# Proteome of fresh bull spermatozoa before cryopreservation (1 to 267 of 801)

Spermatozoa were taken from single ejaculates of cattle bulls and analysed by label-free mass spectrometry before any freezing, as the reference state for a study of cryopreservation damage. The bulls include taurine, zebu (Bos indicus) and crossbred cattle. Ejaculated sperm carry proteins picked up from seminal plasma on their surface in addition to their own.

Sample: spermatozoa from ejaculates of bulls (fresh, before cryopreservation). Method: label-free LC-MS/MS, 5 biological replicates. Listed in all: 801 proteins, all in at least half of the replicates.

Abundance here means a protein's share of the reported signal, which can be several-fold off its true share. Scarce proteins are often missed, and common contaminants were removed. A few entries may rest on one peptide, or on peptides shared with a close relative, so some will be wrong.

{"id": "Q9XS94", "name": "Major fibrous sheath protein", "share (ppm)": 50000, "found_in": "3/5"}
{"id": "GAPDHS", "name": "Glyceraldehyde-3-phosphate dehydrogenase", "share (ppm)": 37000, "found_in": "5/5"}
{"id": "ACTB", "name": "Actin beta", "share (ppm)": 30000, "found_in": "5/5"}
{"id": "TUBB4B", "name": "Tubulin beta-4B chain", "share (ppm)": 29000, "found_in": "5/5"}
{"id": "ODF2", "name": "Outer dense fiber protein 2", "share (ppm)": 25000, "found_in": "5/5"}
{"id": "LOC113907218", "name": "Tubulin alpha chain", "share (ppm)": 24000, "found_in": "5/5"}
{"id": "AKAP3", "name": "A-kinase anchor protein 3", "share (ppm)": 21000, "found_in": "5/5"}
{"id": "GSTM3", "name": "Glutathione S-transferase", "share (ppm)": 21000, "found_in": "5/5"}
{"id": "LDHC", "name": "L-lactate dehydrogenase", "share (ppm)": 17000, "found_in": "5/5"}
{"id": "LRRC37A", "name": "Leucine rich repeat containing 37A", "share (ppm)": 13000, "found_in": "5/5"}
{"id": "ATP5F1A", "name": "ATP synthase subunit alpha", "share (ppm)": 12000, "found_in": "5/5"}
{"id": "ALDOA", "name": "Fructose-bisphosphate aldolase", "share (ppm)": 12000, "found_in": "5/5"}
{"id": "SPACA1", "name": "Sperm acrosome membrane-associated protein 1", "share (ppm)": 12000, "found_in": "5/5"}
{"id": "ZPBP", "name": "Zona pellucida binding protein", "share (ppm)": 11000, "found_in": "4/5"}
{"id": "S100A8", "name": "Protein S100-A8", "share (ppm)": 10000, "found_in": "5/5"}
{"id": "A0A4W2CRW3", "name": "Annexin", "share (ppm)": 10000, "found_in": "5/5"}
{"id": "CCIN", "name": "Calicin", "share (ppm)": 9900, "found_in": "5/5"}
{"id": "GPX4", "name": "Phospholipid hydroperoxide glutathione peroxidase", "share (ppm)": 9800, "found_in": "5/5"}
{"id": "ATP5F1B", "name": "ATP synthase F(1) complex catalytic subunit beta, mitochondrial", "share (ppm)": 9700, "found_in": "5/5"}
{"id": "IL4I1", "name": "Interleukin 4 induced 1", "share (ppm)": 9500, "found_in": "5/5"}
{"id": "A0A4W2BP54", "name": "Jacalin-type lectin domain-containing protein", "share (ppm)": 9200, "found_in": "5/5"}
{"id": "PYY2", "name": "Caltrin", "share (ppm)": 8600, "found_in": "5/5"}
{"id": "IQCN", "name": "IQ motif containing N", "share (ppm)": 8400, "found_in": "5/5"}
{"id": "A0A4W2GDB5", "name": "Fibronectin type-II domain-containing protein", "share (ppm)": 8300, "found_in": "3/5"}
{"id": "A2ML1", "name": "Alpha-2-macroglobulin-like protein 1", "share (ppm)": 8300, "found_in": "4/5"}
{"id": "ACRBP", "name": "Acrosin-binding protein", "share (ppm)": 7800, "found_in": "5/5"}
{"id": "VDAC2", "name": "Non-selective voltage-gated ion channel VDAC2", "share (ppm)": 7600, "found_in": "4/5"}
{"id": "ENO1", "name": "Phosphopyruvate hydratase", "share (ppm)": 7300, "found_in": "5/5"}
{"id": "HK1", "name": "Hexokinase", "share (ppm)": 7200, "found_in": "5/5"}
{"id": "ZAN", "name": "Zonadhesin", "share (ppm)": 7200, "found_in": "5/5"}
{"id": "ACR", "name": "Acrosin", "share (ppm)": 7000, "found_in": "5/5"}
{"id": "LUZP2", "name": "Leucine zipper protein 2", "share (ppm)": 6800, "found_in": "5/5"}
{"id": "ROPN1", "name": "Ropporin-1", "share (ppm)": 6500, "found_in": "5/5"}
{"id": "NT5C1B", "name": "5'-nucleotidase, cytosolic IB", "share (ppm)": 6400, "found_in": "5/5"}
{"id": "ODF1", "name": "Outer dense fiber protein 1", "share (ppm)": 6400, "found_in": "5/5"}
{"id": "CATHL1", "name": "Cathelicidin-1", "share (ppm)": 6400, "found_in": "5/5"}
{"id": "TEKT5", "name": "Tektin", "share (ppm)": 6300, "found_in": "5/5"}
{"id": "CAPZB", "name": "F-actin-capping protein subunit beta", "share (ppm)": 6200, "found_in": "5/5"}
{"id": "RAB2A", "name": "RAB2A, member RAS oncogene family", "share (ppm)": 6000, "found_in": "5/5"}
{"id": "NPPC", "name": "C-type natriuretic peptide", "share (ppm)": 5700, "found_in": "5/5"}
{"id": "GAPDH", "name": "Glyceraldehyde-3-phosphate dehydrogenase", "share (ppm)": 5600, "found_in": "5/5"}
{"id": "A0A4W2DBR5", "name": "Sperm mitochondrial-associated cysteine-rich protein", "share (ppm)": 5300, "found_in": "5/5"}
{"id": "ACTRT2", "name": "Actin related protein T2", "share (ppm)": 5200, "found_in": "5/5"}
{"id": "CLU", "name": "Clusterin", "share (ppm)": 5200, "found_in": "5/5"}
{"id": "PKM", "name": "Pyruvate kinase", "share (ppm)": 5100, "found_in": "5/5"}
{"id": "SPMIP6", "name": "Sperm microtubule inner protein 6", "share (ppm)": 4900, "found_in": "5/5"}
{"id": "COX4I1", "name": "Cytochrome c oxidase subunit 4 isoform 1, mitochondrial", "share (ppm)": 4800, "found_in": "5/5"}
{"id": "MDH2", "name": "Malate dehydrogenase, mitochondrial", "share (ppm)": 4600, "found_in": "5/5"}
{"id": "A0A4W2GFW7", "name": "Glycerol kinase", "share (ppm)": 4600, "found_in": "5/5"}
{"id": "A0A4W2C966", "name": "Solute carrier family 2, facilitated glucose transporter member 3", "share (ppm)": 4500, "found_in": "5/5"}
{"id": "DNASE1L3", "name": "Deoxyribonuclease", "share (ppm)": 4500, "found_in": "5/5"}
{"id": "VDAC3", "name": "Non-selective voltage-gated ion channel VDAC3", "share (ppm)": 4400, "found_in": "5/5"}
{"id": "A0A4W2CQP5", "name": "Uncharacterized protein", "share (ppm)": 4300, "found_in": "5/5"}
{"id": "A0A4W2I1Z1", "name": "Ribonuclease A-domain domain-containing protein", "share (ppm)": 4300, "found_in": "4/5"}
{"id": "TPI1", "name": "Triosephosphate isomerase", "share (ppm)": 4300, "found_in": "5/5"}
{"id": "UQCRC2", "name": "Cytochrome b-c1 complex subunit 2, mitochondrial", "share (ppm)": 4200, "found_in": "5/5"}
{"id": "TEKT3", "name": "Tektin", "share (ppm)": 4100, "found_in": "5/5"}
{"id": "C1orf56", "name": "Chromosome 1 open reading frame 56", "share (ppm)": 4100, "found_in": "5/5"}
{"id": "CAPZA3", "name": "F-actin-capping protein subunit alpha", "share (ppm)": 4100, "found_in": "5/5"}
{"id": "AKAP4", "name": "A-kinase anchoring protein 4", "share (ppm)": 3800, "found_in": "4/5"}
{"id": "LOC112443216", "name": "Tubulin alpha chain", "share (ppm)": 3800, "found_in": "5/5"}
{"id": "ACO2", "name": "Aconitate hydratase, mitochondrial", "share (ppm)": 3700, "found_in": "5/5"}
{"id": "AK1", "name": "Adenylate kinase isoenzyme 1", "share (ppm)": 3600, "found_in": "5/5"}
{"id": "A0A088Q0A9", "name": "60 kDa heat shock protein, mitochondrial", "share (ppm)": 3600, "found_in": "5/5"}
{"id": "LOC113902971", "name": "Pancreatic trypsin inhibitor", "share (ppm)": 3600, "found_in": "5/5"}
{"id": "CABYR", "name": "Calcium binding tyrosine phosphorylation regulated", "share (ppm)": 3600, "found_in": "5/5"}
{"id": "LOC113888750", "name": "SERPIN domain-containing protein", "share (ppm)": 3400, "found_in": "5/5"}
{"id": "PRTC-7", "name": "", "share (ppm)": 3400, "found_in": "5/5"}
{"id": "EEF1A1", "name": "Elongation factor 1-alpha 1", "share (ppm)": 3400, "found_in": "5/5"}
{"id": "PRTC-3", "name": "", "share (ppm)": 3300, "found_in": "5/5"}
{"id": "UQCRC1", "name": "Cytochrome b-c1 complex subunit 1, mitochondrial", "share (ppm)": 3200, "found_in": "5/5"}
{"id": "MYH9", "name": "Myosin heavy chain 9", "share (ppm)": 3200, "found_in": "4/5"}
{"id": "PRTC-5", "name": "", "share (ppm)": 3200, "found_in": "5/5"}
{"id": "S100A9", "name": "S100 calcium binding protein A9", "share (ppm)": 3200, "found_in": "5/5"}
{"id": "LDHA", "name": "L-lactate dehydrogenase", "share (ppm)": 3100, "found_in": "5/5"}
{"id": "SLC25A31", "name": "ADP/ATP translocase", "share (ppm)": 3100, "found_in": "5/5"}
{"id": "ANXA2", "name": "Annexin A2", "share (ppm)": 3100, "found_in": "5/5"}
{"id": "CYLC1", "name": "Cylicin-1", "share (ppm)": 3100, "found_in": "5/5"}
{"id": "LDHAL6B", "name": "L-lactate dehydrogenase A-like 6B", "share (ppm)": 2900, "found_in": "5/5"}
{"id": "PRTC-1", "name": "", "share (ppm)": 2800, "found_in": "5/5"}
{"id": "ACTL7A", "name": "Actin-like protein 7A", "share (ppm)": 2800, "found_in": "5/5"}
{"id": "A0A3Q1MT20", "name": "Uncharacterized protein", "share (ppm)": 2500, "found_in": "4/5"}
{"id": "SDHA", "name": "Succinate dehydrogenase [ubiquinone] flavoprotein subunit, mitochondrial", "share (ppm)": 2500, "found_in": "5/5"}
{"id": "HSPB9", "name": "Heat shock protein beta-9", "share (ppm)": 2500, "found_in": "5/5"}
{"id": "PRTC-11", "name": "", "share (ppm)": 2400, "found_in": "5/5"}
{"id": "SPESP1", "name": "Sperm equatorial segment protein 1", "share (ppm)": 2400, "found_in": "5/5"}
{"id": "CYLC2", "name": "Cylicin-2", "share (ppm)": 2400, "found_in": "5/5"}
{"id": "SCCPDH", "name": "Saccharopine dehydrogenase (putative)", "share (ppm)": 2400, "found_in": "5/5"}
{"id": "FAM71B", "name": "Family with sequence similarity 71 member B", "share (ppm)": 2400, "found_in": "5/5"}
{"id": "LELP1", "name": "Late cornified envelope-like proline-rich protein 1", "share (ppm)": 2400, "found_in": "5/5"}
{"id": "GLIPR1L1", "name": "GLIPR1 like 1", "share (ppm)": 2400, "found_in": "5/5"}
{"id": "C10H15orf48", "name": "Chromosome 10 C15orf48 homolog", "share (ppm)": 2400, "found_in": "5/5"}
{"id": "IZUMO4", "name": "IZUMO family member 4", "share (ppm)": 2400, "found_in": "5/5"}
{"id": "CS", "name": "Citrate synthase, mitochondrial", "share (ppm)": 2300, "found_in": "5/5"}
{"id": "HSP90AA1", "name": "Heat shock protein 90 alpha family class A member 1", "share (ppm)": 2300, "found_in": "5/5"}
{"id": "S100A12", "name": "Protein S100", "share (ppm)": 2300, "found_in": "5/5"}
{"id": "LOC616410", "name": "Uncharacterized protein", "share (ppm)": 2300, "found_in": "3/5"}
{"id": "A0A4W2HPP0", "name": "Histone H2A", "share (ppm)": 2100, "found_in": "3/5"}
{"id": "TEKT4", "name": "Tektin-4", "share (ppm)": 2100, "found_in": "5/5"}
{"id": "B3VTM3", "name": "Lactotransferrin", "share (ppm)": 2100, "found_in": "4/5"}
{"id": "A0A4W2EA76", "name": "IF rod domain-containing protein", "share (ppm)": 2100, "found_in": "5/5"}
{"id": "Q7M312", "name": "Isoaprotinin G2", "share (ppm)": 2100, "found_in": "5/5"}
{"id": "DBIL5", "name": "Diazepam-binding inhibitor-like 5", "share (ppm)": 2000, "found_in": "5/5"}
{"id": "NPNT", "name": "Nephronectin", "share (ppm)": 2000, "found_in": "4/5"}
{"id": "GPD2", "name": "Glycerol-3-phosphate dehydrogenase, mitochondrial", "share (ppm)": 2000, "found_in": "5/5"}
{"id": "FAM166A", "name": "Family with sequence similarity 166 member A", "share (ppm)": 1900, "found_in": "5/5"}
{"id": "APOO", "name": "MICOS complex subunit", "share (ppm)": 1900, "found_in": "4/5"}
{"id": "OGDH", "name": "2-oxoglutarate dehydrogenase complex component E1", "share (ppm)": 1900, "found_in": "5/5"}
{"id": "LOC132344729", "name": "Histone H4", "share (ppm)": 1900, "found_in": "3/5"}
{"id": "SPACA9", "name": "Sperm acrosome associated 9", "share (ppm)": 1900, "found_in": "5/5"}
{"id": "A0A4W2CFQ7", "name": "Fibronectin type-II domain-containing protein", "share (ppm)": 1800, "found_in": "3/5"}
{"id": "HSPA1L", "name": "Heat shock 70 kDa protein 1-like", "share (ppm)": 1800, "found_in": "5/5"}
{"id": "DNAH17", "name": "Dynein axonemal heavy chain 17", "share (ppm)": 1800, "found_in": "4/5"}
{"id": "FSIP2", "name": "Fibrous sheath interacting protein 2", "share (ppm)": 1800, "found_in": "4/5"}
{"id": "MTCH2", "name": "Mitochondrial carrier homolog 2", "share (ppm)": 1800, "found_in": "5/5"}
{"id": "RAB2B", "name": "RAB2B, member RAS oncogene family", "share (ppm)": 1800, "found_in": "5/5"}
{"id": "IQCF1", "name": "IQ domain-containing protein F1", "share (ppm)": 1800, "found_in": "5/5"}
{"id": "ATP5PB", "name": "ATP synthase subunit b", "share (ppm)": 1800, "found_in": "5/5"}
{"id": "PPP1CC", "name": "Serine/threonine-protein phosphatase", "share (ppm)": 1800, "found_in": "5/5"}
{"id": "DLD", "name": "Dihydrolipoyl dehydrogenase, mitochondrial", "share (ppm)": 1700, "found_in": "5/5"}
{"id": "ATP5PD", "name": "ATP synthase peripheral stalk subunit d, mitochondrial", "share (ppm)": 1700, "found_in": "5/5"}
{"id": "H2BC3", "name": "Histone H2B", "share (ppm)": 1700, "found_in": "3/5"}
{"id": "TEKT2", "name": "Tektin-2", "share (ppm)": 1600, "found_in": "5/5"}
{"id": "ACADVL", "name": "Acyl-CoA dehydrogenase very long chain", "share (ppm)": 1600, "found_in": "5/5"}
{"id": "DNAH8", "name": "Dynein axonemal heavy chain 8", "share (ppm)": 1600, "found_in": "3/5"}
{"id": "HSPA2", "name": "Heat shock 70kDa protein 1A", "share (ppm)": 1600, "found_in": "5/5"}
{"id": "CYB5R1", "name": "NADH-cytochrome b5 reductase 1", "share (ppm)": 1600, "found_in": "5/5"}
{"id": "TFPI2", "name": "Tissue factor pathway inhibitor", "share (ppm)": 1500, "found_in": "4/5"}
{"id": "PRDX5", "name": "Peroxiredoxin-5", "share (ppm)": 1500, "found_in": "5/5"}
{"id": "P82292", "name": "Spermadhesin Z13", "share (ppm)": 1500, "found_in": "5/5"}
{"id": "Q5U7L5", "name": "Hyaluronidase", "share (ppm)": 1500, "found_in": "3/5"}
{"id": "GSTO2", "name": "Glutathione S-transferase omega", "share (ppm)": 1500, "found_in": "4/5"}
{"id": "ACTRT3", "name": "Actin related protein M1", "share (ppm)": 1400, "found_in": "5/5"}
{"id": "GK2", "name": "Glycerol kinase", "share (ppm)": 1400, "found_in": "5/5"}
{"id": "TMPRSS11D", "name": "Transmembrane protease serine", "share (ppm)": 1400, "found_in": "5/5"}
{"id": "A0A4W2GG79", "name": "Fibronectin type-II domain-containing protein", "share (ppm)": 1300, "found_in": "5/5"}
{"id": "MT-CO2", "name": "Cytochrome c oxidase subunit 2", "share (ppm)": 1300, "found_in": "4/5"}
{"id": "UQCRFS1", "name": "Ubiquinol-cytochrome c reductase, Rieske iron-sulfur polypeptide 1", "share (ppm)": 1300, "found_in": "5/5"}
{"id": "ECI2", "name": "Enoyl-CoA delta isomerase 2", "share (ppm)": 1300, "found_in": "5/5"}
{"id": "G3N0V0", "name": "Uncharacterized protein", "share (ppm)": 1300, "found_in": "3/5"}
{"id": "PDHB", "name": "Pyruvate dehydrogenase E1 component subunit beta", "share (ppm)": 1300, "found_in": "5/5"}
{"id": "TSPAN8", "name": "Tetraspanin", "share (ppm)": 1200, "found_in": "5/5"}
{"id": "HSPE1", "name": "10 kDa heat shock protein, mitochondrial", "share (ppm)": 1200, "found_in": "5/5"}
{"id": "TEKT1", "name": "Tektin", "share (ppm)": 1200, "found_in": "4/5"}
{"id": "ATP5F1C", "name": "ATP synthase subunit gamma", "share (ppm)": 1200, "found_in": "5/5"}
{"id": "SERPINB1", "name": "Leukocyte elastase inhibitor", "share (ppm)": 1200, "found_in": "4/5"}
{"id": "A0A4W2E0S0", "name": "Dynein light chain", "share (ppm)": 1200, "found_in": "3/5"}
{"id": "DLAT", "name": "Dihydrolipoyllysine-residue acetyltransferase component of pyruvate dehydrogenase complex", "share (ppm)": 1200, "found_in": "4/5"}
{"id": "COX6B2", "name": "Cytochrome c oxidase subunit 6B2", "share (ppm)": 1200, "found_in": "5/5"}
{"id": "DLST", "name": "Dihydrolipoyllysine-residue succinyltransferase component of 2-oxoglutarate dehydrogenase complex, mitochondrial", "share (ppm)": 1200, "found_in": "5/5"}
{"id": "NDUFS1", "name": "NADH-ubiquinone oxidoreductase 75 kDa subunit, mitochondrial", "share (ppm)": 1200, "found_in": "5/5"}
{"id": "A0A4W2C5E8", "name": "CUB domain-containing protein", "share (ppm)": 1100, "found_in": "5/5"}
{"id": "HSPA9", "name": "Stress-70 protein, mitochondrial", "share (ppm)": 1100, "found_in": "5/5"}
{"id": "YWHAZ", "name": "14-3-3 protein zeta/delta", "share (ppm)": 1100, "found_in": "5/5"}
{"id": "ASRGL1", "name": "Isoaspartyl peptidase/L-asparaginase", "share (ppm)": 1100, "found_in": "5/5"}
{"id": "FH", "name": "Fumarate hydratase, mitochondrial", "share (ppm)": 1100, "found_in": "5/5"}
{"id": "FSCB", "name": "Fibrous sheath CABYR-binding protein", "share (ppm)": 1100, "found_in": "5/5"}
{"id": "ACSS1", "name": "Propionate--CoA ligase", "share (ppm)": 1100, "found_in": "5/5"}
{"id": "PHB1", "name": "Prohibitin 1", "share (ppm)": 1100, "found_in": "5/5"}
{"id": "MFGE8", "name": "Milk fat globule-EGF factor 8 protein", "share (ppm)": 1100, "found_in": "4/5"}
{"id": "CYC1", "name": "Cytochrome c1, heme protein, mitochondrial", "share (ppm)": 1100, "found_in": "5/5"}
{"id": "TMEM210", "name": "Transmembrane protein 210", "share (ppm)": 1100, "found_in": "4/5"}
{"id": "TMEM190", "name": "Lysine methyltransferase 5C", "share (ppm)": 1000, "found_in": "5/5"}
{"id": "PRTC-9", "name": "", "share (ppm)": 1000, "found_in": "5/5"}
{"id": "GLUL", "name": "Glutamine synthetase", "share (ppm)": 1000, "found_in": "5/5"}
{"id": "HIBADH", "name": "3-hydroxyisobutyrate dehydrogenase, mitochondrial", "share (ppm)": 1000, "found_in": "5/5"}
{"id": "LOC113898129", "name": "Histone H4", "share (ppm)": 1000, "found_in": "4/5"}
{"id": "SFN", "name": "14-3-3 protein sigma", "share (ppm)": 1000, "found_in": "3/5"}
{"id": "FNDC8", "name": "Fibronectin type III domain-containing protein 8", "share (ppm)": 990, "found_in": "5/5"}
{"id": "PGK2", "name": "Phosphoglycerate kinase", "share (ppm)": 990, "found_in": "4/5"}
{"id": "PRKAR2A", "name": "Protein kinase cAMP-dependent type II regulatory subunit alpha", "share (ppm)": 990, "found_in": "5/5"}
{"id": "P4HB", "name": "Protein disulfide-isomerase", "share (ppm)": 970, "found_in": "3/5"}
{"id": "HADHB", "name": "Mitochondrial trifunctional protein, beta subunit", "share (ppm)": 960, "found_in": "5/5"}
{"id": "A0A3Q1M4H9", "name": "BPTI/Kunitz inhibitor domain-containing protein", "share (ppm)": 950, "found_in": "3/5"}
{"id": "PRTC-10", "name": "", "share (ppm)": 930, "found_in": "5/5"}
{"id": "AHNAK", "name": "AHNAK nucleoprotein", "share (ppm)": 930, "found_in": "4/5"}
{"id": "RAB11A", "name": "Ras-related protein Rab-11A", "share (ppm)": 920, "found_in": "5/5"}
{"id": "HSP90B1", "name": "Heat shock protein 90 beta family member 1", "share (ppm)": 910, "found_in": "5/5"}
{"id": "ATP5PO", "name": "ATP synthase subunit O, mitochondrial", "share (ppm)": 900, "found_in": "5/5"}
{"id": "PITRM1", "name": "Presequence protease, mitochondrial", "share (ppm)": 900, "found_in": "4/5"}
{"id": "SUCLG2", "name": "Succinate--CoA ligase", "share (ppm)": 880, "found_in": "5/5"}
{"id": "HSPB1", "name": "Heat shock protein beta-1", "share (ppm)": 880, "found_in": "4/5"}
{"id": "ACE", "name": "Angiotensin-converting enzyme", "share (ppm)": 880, "found_in": "4/5"}
{"id": "ACTN4", "name": "Alpha-actinin-4", "share (ppm)": 870, "found_in": "4/5"}
{"id": "PDHA2", "name": "Pyruvate dehydrogenase E1 component subunit alpha", "share (ppm)": 860, "found_in": "4/5"}
{"id": "G5E622", "name": "Disintegrin and metalloproteinase domain-containing protein 20-like", "share (ppm)": 860, "found_in": "4/5"}
{"id": "SPATC1", "name": "Spermatogenesis and centriole associated 1", "share (ppm)": 850, "found_in": "5/5"}
{"id": "HSPA5", "name": "78 kDa glucose-regulated protein", "share (ppm)": 840, "found_in": "5/5"}
{"id": "ELSPBP1", "name": "Epididymal sperm binding protein 1", "share (ppm)": 830, "found_in": "5/5"}
{"id": "PHB2", "name": "Prohibitin", "share (ppm)": 820, "found_in": "5/5"}
{"id": "TIMP2", "name": "Metalloproteinase inhibitor 2", "share (ppm)": 820, "found_in": "5/5"}
{"id": "VCP", "name": "Transitional endoplasmic reticulum ATPase", "share (ppm)": 810, "found_in": "5/5"}
{"id": "PRKAR1A", "name": "cAMP-dependent protein kinase type I-alpha regulatory subunit", "share (ppm)": 800, "found_in": "5/5"}
{"id": "PRKACA", "name": "cAMP-dependent protein kinase", "share (ppm)": 800, "found_in": "4/5"}
{"id": "SQOR", "name": "Sulfide quinone oxidoreductase", "share (ppm)": 790, "found_in": "5/5"}
{"id": "GSN", "name": "Gelsolin", "share (ppm)": 780, "found_in": "5/5"}
{"id": "DNALI1", "name": "Dynein axonemal light intermediate chain 1", "share (ppm)": 780, "found_in": "4/5"}
{"id": "EEF2", "name": "Death associated protein kinase 3", "share (ppm)": 770, "found_in": "4/5"}
{"id": "UQCRB", "name": "Cytochrome b-c1 complex subunit 7", "share (ppm)": 760, "found_in": "3/5"}
{"id": "IDH3A", "name": "Isocitrate dehydrogenase", "share (ppm)": 750, "found_in": "5/5"}
{"id": "HADHA", "name": "Enoyl-CoA hydratase", "share (ppm)": 750, "found_in": "3/5"}
{"id": "COX7C", "name": "Cytochrome c oxidase subunit 7C, mitochondrial", "share (ppm)": 750, "found_in": "4/5"}
{"id": "PDIA3", "name": "Protein disulfide-isomerase", "share (ppm)": 740, "found_in": "5/5"}
{"id": "DSP", "name": "Desmoplakin", "share (ppm)": 740, "found_in": "4/5"}
{"id": "CTSF", "name": "Cathepsin F", "share (ppm)": 740, "found_in": "5/5"}
{"id": "SUCLG1", "name": "Succinate--CoA ligase [ADP/GDP-forming] subunit alpha, mitochondrial", "share (ppm)": 720, "found_in": "5/5"}
{"id": "ALDH2", "name": "Aldehyde dehydrogenase, mitochondrial", "share (ppm)": 720, "found_in": "4/5"}
{"id": "IMMT", "name": "MICOS complex subunit MIC60", "share (ppm)": 720, "found_in": "5/5"}
{"id": "KRT19", "name": "Keratin, type I cytoskeletal 19", "share (ppm)": 710, "found_in": "3/5"}
{"id": "ODF3", "name": "Outer dense fiber of sperm tails 3", "share (ppm)": 700, "found_in": "5/5"}
{"id": "FUNDC2", "name": "FUN14 domain-containing protein 2", "share (ppm)": 700, "found_in": "5/5"}
{"id": "SLC25A3", "name": "Phosphate carrier protein, mitochondrial", "share (ppm)": 700, "found_in": "5/5"}
{"id": "NDUFV1", "name": "NADH dehydrogenase [ubiquinone] flavoprotein 1, mitochondrial", "share (ppm)": 690, "found_in": "5/5"}
{"id": "ATP1A4", "name": "Sodium/potassium-transporting ATPase subunit alpha", "share (ppm)": 690, "found_in": "4/5"}
{"id": "PRTC-14", "name": "", "share (ppm)": 690, "found_in": "5/5"}
{"id": "WBP2NL", "name": "Postacrosomal sheath WW domain-binding protein", "share (ppm)": 680, "found_in": "4/5"}
{"id": "LOC113882971", "name": "Serpin B4-like", "share (ppm)": 670, "found_in": "4/5"}
{"id": "CCDC136", "name": "Uncharacterized protein", "share (ppm)": 660, "found_in": "3/5"}
{"id": "LPO", "name": "Lactoperoxidase", "share (ppm)": 650, "found_in": "4/5"}
{"id": "OAZ3", "name": "Ornithine decarboxylase antizyme 3", "share (ppm)": 650, "found_in": "3/5"}
{"id": "LMNA", "name": "Lamin A/C", "share (ppm)": 640, "found_in": "4/5"}
{"id": "ACTL9", "name": "Actin like 9", "share (ppm)": 640, "found_in": "4/5"}
{"id": "ACRV1", "name": "Sperm acrosomal protein FSA-ACR.1-like", "share (ppm)": 640, "found_in": "4/5"}
{"id": "PRTC-13", "name": "", "share (ppm)": 640, "found_in": "4/5"}
{"id": "OXCT1", "name": "Succinyl-CoA:3-ketoacid-coenzyme A transferase", "share (ppm)": 620, "found_in": "5/5"}
{"id": "ACE3", "name": "Angiotensin-converting enzyme", "share (ppm)": 620, "found_in": "5/5"}
{"id": "PGLYRP1", "name": "Peptidoglycan-recognition protein", "share (ppm)": 590, "found_in": "4/5"}
{"id": "SPMIP8", "name": "Sperm microtubule inner protein 8", "share (ppm)": 590, "found_in": "3/5"}
{"id": "LOC524810", "name": "Ig-like domain-containing protein", "share (ppm)": 590, "found_in": "5/5"}
{"id": "G8CY12", "name": "Beta-defensin", "share (ppm)": 580, "found_in": "4/5"}
{"id": "DNAH7", "name": "Dynein axonemal heavy chain 7", "share (ppm)": 560, "found_in": "3/5"}
{"id": "IZUMO1", "name": "Izumo sperm-egg fusion 1", "share (ppm)": 560, "found_in": "5/5"}
{"id": "CLTC", "name": "Clathrin heavy chain", "share (ppm)": 560, "found_in": "5/5"}
{"id": "ATP5F1D", "name": "ATP synthase F(1) complex subunit delta, mitochondrial", "share (ppm)": 540, "found_in": "4/5"}
{"id": "PGD", "name": "6-phosphogluconate dehydrogenase, decarboxylating", "share (ppm)": 540, "found_in": "5/5"}
{"id": "LONP1", "name": "Lon protease homolog, mitochondrial", "share (ppm)": 530, "found_in": "4/5"}
{"id": "SPINK6", "name": "Serine protease inhibitor Kazal-type 6", "share (ppm)": 530, "found_in": "5/5"}
{"id": "LAP3", "name": "Cytosol aminopeptidase", "share (ppm)": 530, "found_in": "5/5"}
{"id": "MYL6", "name": "Myosin light chain 6", "share (ppm)": 530, "found_in": "4/5"}
{"id": "PDHX", "name": "Dihydrolipoamide acetyltransferase component of pyruvate dehydrogenase complex", "share (ppm)": 510, "found_in": "5/5"}
{"id": "A0A4W2D9A8", "name": "FAM75 domain-containing protein", "share (ppm)": 510, "found_in": "3/5"}
{"id": "SDHB", "name": "Succinate dehydrogenase [ubiquinone] iron-sulfur subunit, mitochondrial", "share (ppm)": 490, "found_in": "5/5"}
{"id": "IQGAP1", "name": "IQ motif containing GTPase activating protein 1", "share (ppm)": 490, "found_in": "3/5"}
{"id": "CPT1B", "name": "Carnitine O-palmitoyltransferase", "share (ppm)": 470, "found_in": "3/5"}
{"id": "ACADM", "name": "Medium-chain specific acyl-CoA dehydrogenase, mitochondrial", "share (ppm)": 460, "found_in": "4/5"}
{"id": "MGST1", "name": "Glutathione transferase", "share (ppm)": 460, "found_in": "4/5"}
{"id": "PRM1", "name": "Sperm protamine P1", "share (ppm)": 450, "found_in": "5/5"}
{"id": "VDAC1", "name": "Voltage-dependent anion-selective channel protein 1", "share (ppm)": 450, "found_in": "5/5"}
{"id": "RHCG", "name": "Rh family C glycoprotein", "share (ppm)": 440, "found_in": "5/5"}
{"id": "PFN3", "name": "Profilin-3", "share (ppm)": 440, "found_in": "4/5"}
{"id": "AFG3L2", "name": "Mitochondrial inner membrane m-AAA protease component AFG3L2", "share (ppm)": 430, "found_in": "4/5"}
{"id": "ACSL6", "name": "Arachidonate--CoA ligase", "share (ppm)": 430, "found_in": "4/5"}
{"id": "PACRG", "name": "Parkin coregulated", "share (ppm)": 420, "found_in": "5/5"}
{"id": "C19orf71", "name": "Chromosome 19 open reading frame 71", "share (ppm)": 420, "found_in": "3/5"}
{"id": "CFAP52", "name": "Cilia- and flagella-associated protein 52", "share (ppm)": 420, "found_in": "3/5"}
{"id": "PGK1", "name": "Phosphoglycerate kinase 1", "share (ppm)": 420, "found_in": "4/5"}
{"id": "LOC112441458", "name": "Cathelicidin 1", "share (ppm)": 410, "found_in": "3/5"}
{"id": "AQP7", "name": "Aquaporin 7", "share (ppm)": 410, "found_in": "5/5"}
{"id": "NDUFA9", "name": "NADH dehydrogenase (Ubiquinone) 1 alpha subcomplex, 9, 39kDa", "share (ppm)": 410, "found_in": "4/5"}
{"id": "FAM71A", "name": "Family with sequence similarity 71 member A", "share (ppm)": 410, "found_in": "5/5"}
{"id": "CFL1", "name": "Cofilin-1", "share (ppm)": 410, "found_in": "4/5"}
{"id": "RSPH9", "name": "Radial spoke head protein 9 homolog", "share (ppm)": 410, "found_in": "5/5"}
{"id": "A0A4W2GU31", "name": "ATP synthase subunit e, mitochondrial", "share (ppm)": 400, "found_in": "3/5"}
{"id": "CCT5", "name": "T-complex protein 1 subunit epsilon", "share (ppm)": 400, "found_in": "5/5"}
{"id": "A0A4W2HXA2", "name": "Fibronectin type-II domain-containing protein", "share (ppm)": 390, "found_in": "4/5"}
{"id": "EFHC2", "name": "EF-hand domain containing 2", "share (ppm)": 390, "found_in": "3/5"}
{"id": "RDH11", "name": "Retinol dehydrogenase 11", "share (ppm)": 390, "found_in": "5/5"}

Tail structural proteins are prominent: fibrous sheath protein heads the list, with outer dense fiber proteins 1 and 2 and the sheath anchor AKAP3. Sperm-specific glycolytic isoforms such as GAPDHS and LDHC are also abundant, as are acrosomal proteins including SPACA1, ZPBP, acrosin and its binding protein. Seminal plasma proteins such as caltrin, a fibronectin type-II domain protein and C-type natriuretic peptide, along with the leukocyte-type proteins S100-A8 and cathelicidin-1, come from fluids that coat the cells rather than from sperm themselves.